## Rattus norvegicus Tight junction protein 3 (Tjp3) [D3Z8G7]

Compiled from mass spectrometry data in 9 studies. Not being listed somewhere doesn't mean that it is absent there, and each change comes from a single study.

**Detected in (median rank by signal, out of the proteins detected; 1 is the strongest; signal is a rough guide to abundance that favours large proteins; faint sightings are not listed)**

liver; rank 1900 of 3600 (4 studies, 570 to 2500)
submandibular gland; rank 2800 of 4700 (1 study)
kidney; rank 3500 of 5100 (1 study)
lung; rank 4600 of 7600 (2 studies, 3200 to 5900)
heart primordium; rank 4500 of 7200 (1 study)
primitive heart tube; rank 4700 of 7100 (1 study)

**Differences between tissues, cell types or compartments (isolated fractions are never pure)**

nucleus vs total lysate — Rattus norvegicus INS-1E cells — 8.6× higher (n=3)